Title: Arabidopsis thaliana BIG2 Brefeldin A-inhibited guanine nucleotide-exchange protein 2 [Q9LZX8]

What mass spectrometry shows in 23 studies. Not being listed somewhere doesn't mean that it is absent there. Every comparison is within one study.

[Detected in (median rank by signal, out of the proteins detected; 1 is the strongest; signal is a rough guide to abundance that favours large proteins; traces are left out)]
* root  rank 1500 of 6600 (5 studies, 980 to 2200)
* leaf epidermis (Arabidopsis thaliana with Fusarium graminearum)  rank 1300 of 3600 (1 study)
* embryo  rank 1100 of 1900 (1 study)
* cell suspension culture  rank 1800 of 4800 (1 study)
* shoot  rank 2100 of 6000 (3 studies, 1300 to 3800)
* leaf epidermis  rank 1900 of 3700 (1 study)
* seedling  rank 2400 of 4700 (6 studies, 1600 to 4400)
* mature pollen  rank 2500 of 3700 (1 study)
* cultured cells  rank 3000 of 5100 (2 studies, 1300 to 4600)
* whole plant  rank 3700 of 7700 (2 studies, 2400 to 4900)
* seed  rank 3900 of 7800 (1 study)
* rosette  rank 3000 of 4600 (2 studies, 2600 to 3500)

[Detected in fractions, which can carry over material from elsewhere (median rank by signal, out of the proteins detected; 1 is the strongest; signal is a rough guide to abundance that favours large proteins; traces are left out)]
* seed, polysomes  rank 1400 of 6400 (1 study)
* seed, monosomes  rank 1700 of 5900 (1 study)

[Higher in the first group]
* pNHP1 line vs wild type [leaves of 28-day-old Arabidopsis thaliana plants]: 1.5x (n=3)
* nitrogen starvation vs control with nitrogen, in atg5 knockout [Arabidopsis thaliana plants]: 1.6x (n=4)

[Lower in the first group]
* carbon starvation vs control with carbon [Arabidopsis thaliana Col-0 plants]: 1.6x (n=4)
* carbon starvation vs control with carbon, in atg5 knockout [Arabidopsis thaliana plants]: 1.6x (n=4)